Bacteroides thetaiotaomicron BT_3792 (Putative alpha-1,6-mannanase)

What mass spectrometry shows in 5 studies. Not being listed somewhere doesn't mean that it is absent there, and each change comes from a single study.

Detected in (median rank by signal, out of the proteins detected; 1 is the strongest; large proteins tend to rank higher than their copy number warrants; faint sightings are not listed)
cultured cells	rank 720 of 1800 (2 studies, 600 to 840)
cultured cells (Bacteroides thetaiotaomicron with Agathobacter rectalis)	rank 1300 of 2000 (1 study)

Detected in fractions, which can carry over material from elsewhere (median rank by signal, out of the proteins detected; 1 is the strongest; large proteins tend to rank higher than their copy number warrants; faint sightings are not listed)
cultured cells, outer membrane vesicles	rank 180 of 760 (1 study)

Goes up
yeast protein vs glucose as sole carbon source, in Bacteroides thetaiotaomicron VPI-5482 cultures in minimal medium: quantified only in Yeast protein (n=3)
rokA (glucokinase) deletion vs wild type, in whole cells of Bacteroides thetaiotaomicron VPI-5482: 4.2x (n=5)
rokA deletion in ppGpp0 background vs ppGpp0 alone, in whole cells of Bacteroides thetaiotaomicron VPI-5482: 5.2x (n=6)

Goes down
glucose-6-phosphate dehydrogenase (BT1221) deletion vs wild type, in outer membrane vesicles from cultures of Bacteroides thetaiotaomicron VPI-5482: 34x (n=5)
BT1221 (G6PDH) deletion vs wild type, in whole cells of Bacteroides thetaiotaomicron VPI-5482: 1.8x (n=6)